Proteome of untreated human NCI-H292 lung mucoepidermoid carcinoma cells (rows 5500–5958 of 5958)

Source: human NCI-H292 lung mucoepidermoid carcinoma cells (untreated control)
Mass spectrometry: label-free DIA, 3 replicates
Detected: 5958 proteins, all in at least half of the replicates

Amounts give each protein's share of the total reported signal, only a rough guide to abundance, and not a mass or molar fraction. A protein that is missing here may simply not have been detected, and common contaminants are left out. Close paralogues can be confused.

5500. UBQLN2/UBQLN1 [Q9UHD9] — 7.8 ppm
5501. EDEM3 [Q9BZQ6] — 7.8 ppm
5502. CSNK1G2 [P78368] — 7.8 ppm
5503. PIP4K2B [P78356] — 7.7 ppm
5504. CHDH [Q8NE62] — 7.7 ppm
5505. DAGLB [Q8NCG7] — 7.7 ppm
5506. MAB21L4 [Q08AI8] — 7.7 ppm
5507. NIPSNAP1 [Q9BPW8] — 7.7 ppm
5508. DROSHA [Q9NRR4] — 7.7 ppm
5509. GANC [Q8TET4] — 7.6 ppm
5510. SLC20A2 [Q08357] — 7.6 ppm
5511. ATP6V0A2 [Q9Y487] — 7.6 ppm
5512. KIFAP3 [Q92845] — 7.6 ppm
5513. XYLT2 [Q9H1B5] — 7.6 ppm
5514. PCNX3 [Q9H6A9] — 7.5 ppm
5515. MASTL [Q96GX5] — 7.5 ppm
5516. CBLC [Q9ULV8] — 7.5 ppm
5517. LRCH4 [O75427] — 7.5 ppm
5518. VSIR [Q9H7M9] — 7.5 ppm
5519. NCOA6 [Q14686] — 7.5 ppm
5520. LENG8 [Q96PV6] — 7.5 ppm
5521. MTMR6 [Q9Y217] — 7.5 ppm
5522. KCTD5 [Q9NXV2] — 7.4 ppm
5523. DHX40 [Q8IX18] — 7.4 ppm
5524. SLC27A1 [Q6PCB7] — 7.4 ppm
5525. PCLAF [Q15004] — 7.4 ppm
5526. CTDSPL [O15194] — 7.4 ppm
5527. FOXO3 [O43524] — 7.4 ppm
5528. MED13 [Q9UHV7] — 7.4 ppm
5529. YOD1 [Q5VVQ6] — 7.4 ppm
5530. BLTP2 [Q14667] — 7.4 ppm
5531. JPH1 [Q9HDC5] — 7.4 ppm
5532. SATB1 [Q01826] — 7.3 ppm
5533. BSDC1 [Q9NW68] — 7.3 ppm
5534. BUB1B [O60566] — 7.3 ppm
5535. TYW1 [Q9NV66] — 7.3 ppm
5536. TPRKB [Q9Y3C4] — 7.3 ppm
5537. EPS8 [Q12929] — 7.3 ppm
5538. NDFIP2 [Q9NV92] — 7.3 ppm
5539. CHD8 [Q9HCK8] — 7.2 ppm
5540. SLC9A1 [P19634] — 7.2 ppm
5541. MEI1 [Q5TIA1] — 7.2 ppm
5542. SSX9P [Q7RTT3] — 7.2 ppm
5543. WDR54 [Q9H977] — 7.2 ppm
5544. SPICE1 [Q8N0Z3] — 7.2 ppm
5545. MON1B [Q7L1V2] — 7.2 ppm
5546. VEZT [Q9HBM0] — 7.2 ppm
5547. INO80B [Q9C086] — 7.2 ppm
5548. CYFIP2 [Q96F07] — 7.2 ppm
5549. PTPRM [P28827] — 7.2 ppm
5550. CHD1L [Q86WJ1] — 7.2 ppm
5551. ERCC4 [Q92889] — 7.2 ppm
5552. SP3 [Q02447] — 7.1 ppm
5553. TRPM4 [Q8TD43] — 7.1 ppm
5554. ATF2 [P15336] — 7.1 ppm
5555. COL1A1 [P02452] — 7.1 ppm
5556. ABCB6 [Q9NP58] — 7.1 ppm
5557. PLA2G12A [Q9BZM1] — 7.1 ppm
5558. ZYG11B [Q9C0D3] — 7.1 ppm
5559. CALCOCO1 [Q9P1Z2] — 7 ppm
5560. HMGN5 [P82970] — 7 ppm
5561. ZNF618 [Q5T7W0] — 7 ppm
5562. SHFL [Q9NUL5] — 7 ppm
5563. PIP5K1A [Q99755] — 7 ppm
5564. RABEP1 [Q15276] — 7 ppm
5565. FBXW5 [Q969U6] — 7 ppm, found in 2 of 3
5566. TGFB2 [P61812] — 7 ppm
5567. TSEN54 [Q7Z6J9] — 7 ppm
5568. RMC1 [Q96DM3] — 7 ppm, found in 2 of 3
5569. NEU3 [Q9UQ49] — 6.9 ppm
5570. FAM174A [Q8TBP5] — 6.9 ppm
5571. IL1A [P01583] — 6.9 ppm
5572. CCDC186 [Q7Z3E2] — 6.8 ppm
5573. SIDT2 [Q8NBJ9] — 6.8 ppm
5574. ZHX2 [Q9Y6X8] — 6.8 ppm
5575. PLEKHG3 [A1L390] — 6.8 ppm
5576. TBP [P20226] — 6.8 ppm
5577. CRTC3 [Q6UUV7] — 6.8 ppm
5578. NBEAL1 [Q6ZS30] — 6.8 ppm
5579. FSAF1 [Q8NDD1] — 6.8 ppm
5580. GMEB1 [Q9Y692] — 6.8 ppm
5581. FAM83G [A6ND36] — 6.7 ppm
5582. TPRN [Q4KMQ1] — 6.7 ppm
5583. NINJ1 [Q92982] — 6.7 ppm
5584. PHLPP1 [O60346] — 6.7 ppm
5585. GNB1L [Q9BYB4] — 6.7 ppm
5586. CCM2 [Q9BSQ5] — 6.7 ppm
5587. MX1 [P20591] — 6.7 ppm
5588. TIMELESS [Q9UNS1] — 6.7 ppm
5589. RAD51AP1 [Q96B01] — 6.7 ppm
5590. ZC3H8 [Q8N5P1] — 6.7 ppm
5591. ZNF318 [Q5VUA4] — 6.6 ppm
5592. CCN1 [O00622] — 6.6 ppm
5593. PKMYT1 [Q99640] — 6.6 ppm
5594. TGFBR1 [P36897] — 6.6 ppm
5595. FASTKD1 [Q53R41] — 6.6 ppm
5596. LIN54 [Q6MZP7] — 6.6 ppm
5597. CLCA2 [Q9UQC9] — 6.6 ppm
5598. KATNB1 [Q9BVA0] — 6.6 ppm
5599. USP13 [Q92995] — 6.6 ppm
5600. DUSP23 [Q9BVJ7] — 6.6 ppm
5601. FMNL2 [Q96PY5] — 6.6 ppm
5602. ELP4 [Q96EB1] — 6.6 ppm
5603. NHEJ1 [Q9H9Q4] — 6.6 ppm
5604. CAAP1 [Q9H8G2] — 6.6 ppm
5605. LRRC42 [Q9Y546] — 6.6 ppm
5606. TRIM41 [Q8WV44] — 6.5 ppm
5607. DGKH [Q86XP1] — 6.5 ppm
5608. THAP11 [Q96EK4] — 6.5 ppm
5609. MGA [Q8IWI9] — 6.5 ppm
5610. PLD2 [O14939] — 6.5 ppm
5611. MGRN1 [O60291] — 6.5 ppm
5612. ID1 [P41134] — 6.5 ppm
5613. NR2F2 [P24468] — 6.5 ppm
5614. KDM1B [Q8NB78] — 6.5 ppm
5615. IGSF8 [Q969P0] — 6.4 ppm
5616. PDK3 [Q15120] — 6.4 ppm
5617. PDZD11 [Q5EBL8] — 6.4 ppm
5618. PIK3CA [P42336] — 6.4 ppm
5619. USP46 [P62068] — 6.4 ppm
5620. TBC1D22B [Q9NU19] — 6.4 ppm
5621. PLAUR [Q03405] — 6.4 ppm
5622. TRPV4 [Q9HBA0] — 6.4 ppm
5623. UGCG [Q16739] — 6.4 ppm
5624. WRN [Q14191] — 6.4 ppm
5625. ATM [Q13315] — 6.4 ppm
5626. FAM114A2 [Q9NRY5] — 6.3 ppm
5627. KDM5A [P29375] — 6.3 ppm
5628. PHAF1 [Q9BSU1] — 6.3 ppm
5629. BCL2L2 [Q92843] — 6.3 ppm
5630. CIZ1 [Q9ULV3] — 6.3 ppm
5631. DVL3 [Q92997] — 6.3 ppm
5632. ZCCHC17 [Q9NP64] — 6.3 ppm
5633. HYCC1 [Q9BYI3] — 6.2 ppm
5634. POM121 [Q96HA1] — 6.2 ppm
5635. KLHL22 [Q53GT1] — 6.2 ppm
5636. SKP2 [Q13309] — 6.2 ppm
5637. TMEM102 [Q8N9M5] — 6.2 ppm
5638. PHF12 [Q96QT6] — 6.2 ppm
5639. CDCA2 [Q69YH5] — 6.2 ppm
5640. SFXN4 [Q6P4A7] — 6.2 ppm
5641. PPP1R13B [Q96KQ4] — 6.2 ppm
5642. PRR12 [Q9ULL5] — 6.2 ppm
5643. TRAF3IP2 [O43734] — 6.1 ppm
5644. CRYBG3 [Q68DQ2] — 6.1 ppm
5645. TRPC4AP [Q8TEL6] — 6.1 ppm
5646. CDKN1A [P38936] — 6.1 ppm
5647. ZNF175 [Q9Y473] — 6.1 ppm
5648. FAM83F [Q8NEG4] — 6.1 ppm
5649. HDHD3 [Q9BSH5] — 6.1 ppm
5650. BCAP29 [Q9UHQ4] — 6.1 ppm
5651. IRF5 [Q13568] — 6.1 ppm
5652. SENP1 [Q9P0U3] — 6.1 ppm
5653. GABPB1 [Q06547] — 6 ppm
5654. MED6 [O75586] — 6 ppm
5655. ITPA [Q9BY32] — 6 ppm
5656. TAB3 [Q8N5C8] — 6 ppm
5657. CDK8/CDK19 [P49336] — 5.9 ppm
5658. RANBP10 [Q6VN20] — 5.9 ppm
5659. TAB2 [Q9NYJ8] — 5.9 ppm
5660. FASTKD3 [Q14CZ7] — 5.9 ppm
5661. CCDC92 [Q53HC0] — 5.9 ppm
5662. PDCD7 [Q8N8D1] — 5.9 ppm
5663. HAUS3 [Q68CZ6] — 5.9 ppm
5664. PIGG [Q5H8A4] — 5.9 ppm
5665. DHRS3 [O75911] — 5.9 ppm
5666. MAST4 [O15021] — 5.9 ppm, found in 2 of 3
5667. SERGEF [Q9UGK8] — 5.8 ppm
5668. PANK2 [Q9BZ23] — 5.8 ppm
5669. ABL1 [P00519] — 5.8 ppm
5670. GRAMD2B [Q96HH9] — 5.8 ppm
5671. ALG3 [Q92685] — 5.8 ppm
5672. CAMLG [P49069] — 5.8 ppm
5673. CEP164 [Q9UPV0] — 5.8 ppm
5674. SRR [Q9GZT4] — 5.8 ppm
5675. STK38L [Q9Y2H1] — 5.8 ppm
5676. PEX13 [Q92968] — 5.8 ppm
5677. SLC25A32 [Q9H2D1] — 5.7 ppm
5678. ADCK5 [Q3MIX3] — 5.7 ppm
5679. ENOSF1 [Q7L5Y1] — 5.7 ppm
5680. WASF3 [Q9UPY6] — 5.7 ppm
5681. POFUT2 [Q9Y2G5] — 5.7 ppm
5682. KIAA1191 [Q96A73] — 5.7 ppm
5683. POLR3E [Q9NVU0] — 5.7 ppm
5684. MTO1 [Q9Y2Z2] — 5.7 ppm
5685. TRIM14 [Q14142] — 5.7 ppm
5686. PRMT6 [Q96LA8] — 5.7 ppm
5687. C11orf52 [Q96A22] — 5.7 ppm
5688. ARMC9 [Q7Z3E5] — 5.7 ppm
5689. FAM241A [Q8N8J7] — 5.7 ppm
5690. RFK [Q969G6] — 5.7 ppm, found in 2 of 3
5691. GATA6 [Q92908] — 5.7 ppm
5692. MUC1 [P15941] — 5.6 ppm
5693. NCAPD3 [P42695] — 5.6 ppm
5694. GMPR/GMPR2 [P36959] — 5.6 ppm
5695. LTBP3 [Q9NS15] — 5.6 ppm
5696. SLC39A8 [Q9C0K1] — 5.6 ppm
5697. POLR2G [P62487] — 5.5 ppm
5698. LAMA3 [Q16787] — 5.5 ppm
5699. CIBAR1 [A1XBS5] — 5.5 ppm
5700. RC3H1 [Q5TC82] — 5.5 ppm
5701. WDR47 [O94967] — 5.5 ppm
5702. SIRT6 [Q8N6T7] — 5.5 ppm
5703. RELL1 [Q8IUW5] — 5.5 ppm
5704. NME6 [O75414] — 5.5 ppm
5705. CSNK1E [P49674] — 5.5 ppm
5706. SLC25A21 [Q9BQT8] — 5.5 ppm
5707. AMBRA1 [Q9C0C7] — 5.5 ppm
5708. HOMER1 [Q86YM7] — 5.4 ppm
5709. SLC12A9 [Q9BXP2] — 5.4 ppm
5710. TMC4 [Q7Z404] — 5.4 ppm
5711. FOXK2 [Q01167] — 5.4 ppm
5712. NCOA2 [Q15596] — 5.4 ppm
5713. ATP2C2 [O75185] — 5.3 ppm
5714. CEP41 [Q9BYV8] — 5.3 ppm
5715. USP6NL [Q92738] — 5.3 ppm
5716. CORO1A [P31146] — 5.3 ppm
5717. LZTS2 [Q9BRK4] — 5.2 ppm
5718. PRSS8 [Q16651] — 5.2 ppm
5719. GTPBP3 [Q969Y2] — 5.2 ppm
5720. ZMAT3 [Q9HA38] — 5.2 ppm, found in 2 of 3
5721. TTLL4 [Q14679] — 5.2 ppm
5722. GATAD1 [Q8WUU5] — 5.2 ppm
5723. RFC1 [P35251] — 5.1 ppm
5724. SOCS2 [O14508] — 5.1 ppm
5725. CACUL1 [Q86Y37] — 5.1 ppm
5726. NSD1 [Q96L73] — 5.1 ppm
5727. VEZF1 [Q14119] — 5.1 ppm
5728. RNF138 [Q8WVD3] — 5.1 ppm
5729. TMLHE [Q9NVH6] — 5.1 ppm
5730. RP9 [Q8TA86] — 5.1 ppm
5731. ALS2 [Q96Q42] — 5.1 ppm
5732. CYP2U1 [Q7Z449] — 5.1 ppm
5733. B4GALT7 [Q9UBV7] — 5 ppm
5734. SLC41A3 [Q96GZ6] — 5 ppm
5735. ZCCHC9 [Q8N567] — 5 ppm
5736. DUOX1 [Q9NRD9] — 5 ppm
5737. KPTN [Q9Y664] — 5 ppm
5738. ZDHHC20 [Q5W0Z9] — 5 ppm
5739. TRABD [Q9H4I3] — 5 ppm
5740. ADGRG1 [Q9Y653] — 5 ppm
5741. NUP62 [P37198] — 5 ppm, found in 2 of 3
5742. NUSAP1 [Q9BXS6] — 5 ppm
5743. INO80C [Q6PI98] — 5 ppm, found in 2 of 3
5744. STARD13 [Q9Y3M8] — 5 ppm
5745. MICAL1 [Q8TDZ2] — 4.9 ppm
5746. ZFHX3 [Q15911] — 4.9 ppm
5747. TTF1 [Q15361] — 4.9 ppm
5748. IRS2 [Q9Y4H2] — 4.9 ppm
5749. RNF135 [Q8IUD6] — 4.9 ppm
5750. WTAP [Q15007] — 4.9 ppm
5751. INTS6L/INTS6 [Q5JSJ4] — 4.9 ppm
5752. MGAT4B [Q9UQ53] — 4.9 ppm
5753. WWC3 [Q9ULE0] — 4.9 ppm, found in 2 of 3
5754. TEPSIN [Q96N21] — 4.9 ppm
5755. OSCP1 [Q8WVF1] — 4.9 ppm
5756. TNK1 [Q13470] — 4.9 ppm
5757. IRGQ [Q8WZA9] — 4.9 ppm
5758. SPATA33 [Q96N06] — 4.9 ppm
5759. SMURF2 [Q9HAU4] — 4.9 ppm
5760. TAX1BP1 [Q86VP1] — 4.9 ppm
5761. SH3PXD2B [A1X283] — 4.9 ppm, found in 2 of 3
5762. NQO2 [P16083] — 4.9 ppm
5763. GCAT [O75600] — 4.9 ppm
5764. IFT46 [Q9NQC8] — 4.9 ppm
5765. PKD2 [Q13563] — 4.9 ppm
5766. NBR1 [Q14596] — 4.9 ppm
5767. HEXIM2 [Q96MH2] — 4.8 ppm
5768. GRAMD1A [Q96CP6] — 4.8 ppm
5769. FAM83D [Q9H4H8] — 4.8 ppm
5770. DYNC2H1 [Q8NCM8] — 4.8 ppm
5771. VILL [O15195] — 4.8 ppm
5772. SEC11C [Q9BY50] — 4.8 ppm
5773. TAF1/TAF1L [P21675] — 4.8 ppm
5774. DSN1 [Q9H410] — 4.8 ppm
5775. SMG6 [Q86US8] — 4.7 ppm
5776. POP4 [O95707] — 4.7 ppm
5777. DGAT1 [O75907] — 4.7 ppm
5778. YBEY [P58557] — 4.7 ppm
5779. RNF34 [Q969K3] — 4.7 ppm
5780. PRPF18 [Q99633] — 4.7 ppm
5781. GCNT1 [Q02742] — 4.7 ppm
5782. PCDHA4 [Q9UN74] — 4.7 ppm
5783. TLK1 [Q9UKI8] — 4.7 ppm
5784. SHB [Q15464] — 4.7 ppm
5785. EPN3 [Q9H201] — 4.7 ppm
5786. GXYLT1 [Q4G148] — 4.7 ppm
5787. SORCS2 [Q96PQ0] — 4.6 ppm
5788. IKBKB [O14920] — 4.6 ppm
5789. TMEM94 [Q12767] — 4.6 ppm
5790. VPS8 [Q8N3P4] — 4.6 ppm
5791. CAMK1 [Q14012] — 4.6 ppm
5792. PACS2 [Q86VP3] — 4.5 ppm
5793. RNASEL [Q05823] — 4.5 ppm
5794. PIKFYVE [Q9Y2I7] — 4.5 ppm
5795. ZNF800 [Q2TB10] — 4.5 ppm
5796. INPP5D [Q92835] — 4.5 ppm
5797. TFAP4 [Q01664] — 4.5 ppm
5798. CASKIN2 [Q8WXE0] — 4.5 ppm
5799. LENG1 [Q96BZ8] — 4.5 ppm
5800. RRP36 [Q96EU6] — 4.4 ppm
5801. WDFY3 [Q8IZQ1] — 4.4 ppm
5802. ZNF217 [O75362] — 4.4 ppm
5803. CHD6 [Q8TD26] — 4.4 ppm
5804. TRMT61B [Q9BVS5] — 4.4 ppm
5805. TCEAL3 [Q969E4] — 4.4 ppm
5806. C6orf47 [O95873] — 4.4 ppm
5807. LIG4 [P49917] — 4.4 ppm
5808. LITAF [Q99732] — 4.4 ppm
5809. AGAP3 [Q96P47] — 4.4 ppm
5810. MBOAT2 [Q6ZWT7] — 4.3 ppm
5811. TASOR2 [Q5VWN6] — 4.3 ppm
5812. MORC2 [Q9Y6X9] — 4.2 ppm, found in 2 of 3
5813. DMD [P11532] — 4.2 ppm
5814. APOBEC3B [Q9UH17] — 4.2 ppm
5815. ZDHHC17 [Q8IUH5] — 4.2 ppm
5816. RMND5A [Q9H871] — 4.2 ppm
5817. HINT3 [Q9NQE9] — 4.2 ppm
5818. TEX2 [Q8IWB9] — 4.2 ppm
5819. ALG6 [Q9Y672] — 4.2 ppm
5820. PRMT9 [Q6P2P2] — 4.2 ppm
5821. STK16 [O75716] — 4.1 ppm
5822. KIRREL1 [Q96J84] — 4.1 ppm
5823. ARID3A [Q99856] — 4.1 ppm
5824. MUC19 [Q7Z5P9] — 4.1 ppm, found in 2 of 3
5825. SEC14L1 [Q92503] — 4.1 ppm
5826. FBXL20 [Q96IG2] — 4.1 ppm
5827. CNOT8 [Q9UFF9] — 4.1 ppm
5828. C2CD2 [Q9Y426] — 4.1 ppm
5829. CLOCK [O15516] — 4.1 ppm
5830. RFFL [Q8WZ73] — 4.1 ppm
5831. MYO9A [B2RTY4] — 4.1 ppm
5832. KIF7 [Q2M1P5] — 4 ppm
5833. DIAPH2 [O60879] — 4 ppm, found in 2 of 3
5834. CEP78 [Q5JTW2] — 3.9 ppm
5835. RAD9A [Q99638] — 3.9 ppm
5836. KCTD9 [Q7L273] — 3.9 ppm
5837. TTF2 [Q9UNY4] — 3.9 ppm
5838. CTH [P32929] — 3.9 ppm
5839. MAP2K5 [Q13163] — 3.9 ppm, found in 2 of 3
5840. FAM120B [Q96EK7] — 3.9 ppm
5841. TTC38 [Q5R3I4] — 3.9 ppm
5842. POLR2M [P0CAP2] — 3.9 ppm
5843. MSL3 [Q8N5Y2] — 3.9 ppm
5844. NCAPH2 [Q6IBW4] — 3.9 ppm
5845. ARHGAP32 [A7KAX9] — 3.9 ppm
5846. LMF2 [Q9BU23] — 3.8 ppm
5847. ICE1 [Q9Y2F5] — 3.8 ppm
5848. MAFK [O60675] — 3.8 ppm
5849. PXDN [Q92626] — 3.8 ppm
5850. SQLE [Q14534] — 3.8 ppm, found in 2 of 3
5851. ITPKC [Q96DU7] — 3.7 ppm
5852. RPUSD3 [Q6P087] — 3.7 ppm
5853. DENND4A [Q7Z401] — 3.7 ppm
5854. SIK3 [Q9Y2K2] — 3.7 ppm
5855. PDIA5 [Q14554] — 3.6 ppm
5856. ARVCF [O00192] — 3.6 ppm
5857. HAUS2 [Q9NVX0] — 3.6 ppm
5858. SH3PXD2A [Q5TCZ1] — 3.6 ppm
5859. CENPC [Q03188] — 3.6 ppm
5860. PEX7 [O00628] — 3.6 ppm, found in 2 of 3
5861. CENPE [Q02224] — 3.6 ppm
5862. DYNC2LI1 [Q8TCX1] — 3.5 ppm
5863. GGT6 [Q6P531] — 3.5 ppm
5864. ITGA5 [P08648] — 3.5 ppm
5865. AHR [P35869] — 3.5 ppm, found in 2 of 3
5866. PRKAB2 [O43741] — 3.5 ppm
5867. KLHL5 [Q96PQ7] — 3.5 ppm
5868. CDK5RAP2 [Q96SN8] — 3.4 ppm
5869. ZNF460 [Q14592] — 3.4 ppm
5870. FEM1B [Q9UK73] — 3.4 ppm
5871. CTDSP1 [Q9GZU7] — 3.4 ppm
5872. MTFR1L [Q9H019] — 3.4 ppm
5873. FBXW9 [Q5XUX1] — 3.4 ppm, found in 2 of 3
5874. SH3BP5L [Q7L8J4] — 3.4 ppm
5875. NTN4 [Q9HB63] — 3.3 ppm
5876. IREB2 [P48200] — 3.3 ppm
5877. DALRD3 [Q5D0E6] — 3.3 ppm
5878. WDR76 [Q9H967] — 3.3 ppm
5879. SPG11 [Q96JI7] — 3.3 ppm
5880. SNX21 [Q969T3] — 3.3 ppm
5881. NSD3 [Q9BZ95] — 3.3 ppm
5882. MAZ [P56270] — 3.3 ppm
5883. FAM210B [Q96KR6] — 3.2 ppm
5884. PITX1 [P78337] — 3.2 ppm
5885. AGGF1 [Q8N302] — 3.2 ppm
5886. ASAP1 [Q9ULH1] — 3.2 ppm
5887. SZT2 [Q5T011] — 3.2 ppm
5888. ZKSCAN1 [P17029] — 3.2 ppm
5889. OSMR [Q99650] — 3.1 ppm
5890. TNRC6B [Q9UPQ9] — 3 ppm
5891. PRKCE [Q02156] — 3 ppm
5892. TOP3A [Q13472] — 3 ppm
5893. ATP11C [Q8NB49] — 3 ppm
5894. GMEB2 [Q9UKD1] — 2.9 ppm
5895. SLC20A1 [Q8WUM9] — 2.9 ppm
5896. NFKBIL1 [Q9UBC1] — 2.9 ppm
5897. IFT81 [Q8WYA0] — 2.8 ppm
5898. DHX34 [Q14147] — 2.8 ppm
5899. ZER1 [Q7Z7L7] — 2.7 ppm
5900. PAK6 [Q9NQU5] — 2.7 ppm
5901. ITGB2 [P05107] — 2.7 ppm
5902. PJA2 [O43164] — 2.7 ppm
5903. MEAF6 [Q9HAF1] — 2.7 ppm, found in 2 of 3
5904. GLIPR2 [Q9H4G4] — 2.7 ppm
5905. SCAI [Q8N9R8] — 2.6 ppm, found in 2 of 3
5906. NEDD9 [Q14511] — 2.6 ppm
5907. TADA3 [O75528] — 2.6 ppm
5908. ZNF768 [Q9H5H4] — 2.5 ppm
5909. KANSL3 [Q9P2N6] — 2.5 ppm
5910. YAF2 [Q8IY57] — 2.5 ppm
5911. CNOT4 [O95628] — 2.5 ppm
5912. FEZ2 [Q9UHY8] — 2.5 ppm, found in 2 of 3
5913. POLB [P06746] — 2.4 ppm, found in 2 of 3
5914. TAF5 [Q15542] — 2.4 ppm
5915. TANGO6 [Q9C0B7] — 2.4 ppm
5916. CHKB [Q9Y259] — 2.4 ppm
5917. SLC16A7 [O60669] — 2.4 ppm
5918. SPATA17 [Q96L03] — 2.4 ppm
5919. POLR2D [O15514] — 2.4 ppm
5920. NEIL1 [Q96FI4] — 2.4 ppm
5921. AKAP11 [Q9UKA4] — 2.4 ppm
5922. RAB2B [Q8WUD1] — 2.4 ppm, found in 2 of 3
5923. FUT8 [Q9BYC5] — 2.3 ppm
5924. CALCOCO2 [Q13137] — 2.3 ppm, found in 2 of 3
5925. TAF3 [Q5VWG9] — 2.3 ppm
5926. TEP1 [Q99973] — 2.3 ppm
5927. FAAP100 [Q0VG06] — 2.3 ppm
5928. BUB1 [O43683] — 2.3 ppm, found in 2 of 3
5929. TDP1 [Q9NUW8] — 2.2 ppm
5930. ZFYVE9 [O95405] — 2.2 ppm
5931. MAGED1 [Q9Y5V3] — 2.1 ppm
5932. KIF13A [Q9H1H9] — 2.1 ppm
5933. GDPGP1 [Q6ZNW5] — 2 ppm
5934. PCGF6 [Q9BYE7] — 2 ppm
5935. MTCL1 [Q9Y4B5] — 2 ppm
5936. SETX [Q7Z333] — 1.9 ppm
5937. GALNT12 [Q8IXK2] — 1.9 ppm, found in 2 of 3
5938. FAM117B [Q6P1L5] — 1.9 ppm
5939. RBFA [Q8N0V3] — 1.8 ppm
5940. KDM5B [Q9UGL1] — 1.8 ppm
5941. PCLO [Q9Y6V0] — 1.7 ppm, found in 2 of 3
5942. ACAD10 [Q6JQN1] — 1.7 ppm
5943. KMT2B [Q9UMN6] — 1.7 ppm, found in 2 of 3
5944. ARB2A [Q8WUF8] — 1.6 ppm
5945. RBL2 [Q08999] — 1.6 ppm, found in 2 of 3
5946. EXOG [Q9Y2C4] — 1.6 ppm
5947. KNL1 [Q8NG31] — 1.5 ppm, found in 2 of 3
5948. UPF3A [Q9H1J1] — 1.5 ppm
5949. ASB1 [Q9Y576] — 1.4 ppm
5950. SENP2 [Q9HC62] — 1.4 ppm
5951. ANTXR1 [Q9H6X2] — 1.3 ppm
5952. AP5B1 [Q2VPB7] — 1.1 ppm
5953. C8orf82 [Q6P1X6] — 1.1 ppm
5954. CCDC82 [Q8N4S0] — 0.91 ppm, found in 2 of 3
5955. TTC12 [Q9H892] — 0.91 ppm
5956. MVB12B [Q9H7P6] — 0.84 ppm
5957. PDSS1 [Q5T2R2] — 0.83 ppm
5958. SDR39U1 [Q9NRG7] — 0.55 ppm, found in 2 of 3